Rattus norvegicus Golga1 (Golgin subfamily A member 1) [D4A6K4]

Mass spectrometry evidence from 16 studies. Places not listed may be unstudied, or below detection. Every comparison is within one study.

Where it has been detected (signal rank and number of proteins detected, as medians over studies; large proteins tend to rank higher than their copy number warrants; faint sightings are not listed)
spermatocytes | rank 600 of 4300 (1 study)
spermatids | rank 710 of 4200 (1 study)
Sertoli cells | rank 1000 of 4400 (1 study)
bone marrow mesenchymal stromal cells | rank 1500 of 7300 (1 study)
INS-1E cells | rank 3100 of 10000 (1 study)
INS-1 cells | rank 2400 of 5000 (1 study)
submandibular gland | rank 2900 of 4700 (1 study)
nucleus accumbens | rank 3000 of 4600 (1 study)
neurointermediate lobe of pituitary | rank 3900 of 7400 (2 studies, 3700 to 4200)
hippocampus | rank 4200 of 8500 (2 studies, 3900 to 4500)
cardiomyocytes | rank 3500 of 5500 (1 study)
heart | rank 4000 of 6700 (1 study)
cultured neuronal cells | rank 4100 of 6300 (1 study)
testis | rank 3900 of 5600 (1 study)
NR8383 cells | rank 4100 of 6000 (1 study)
spinal cord | rank 4500 of 7100 (1 study)

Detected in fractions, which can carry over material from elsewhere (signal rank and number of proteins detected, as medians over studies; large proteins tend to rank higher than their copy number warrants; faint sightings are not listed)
INS-1E cells, membranes | rank 2600 of 9300 (1 study)

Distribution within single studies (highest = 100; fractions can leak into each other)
fractions of INS-1E cells: membranes 100, whole 83, cytoplasm 54, nucleus 20

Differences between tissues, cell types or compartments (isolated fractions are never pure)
cytoplasm vs total lysate, in Rattus norvegicus INS-1E cells: 2.2x lower (n=3)
nucleus vs total lysate, in Rattus norvegicus INS-1E cells: 4.3x lower (n=3)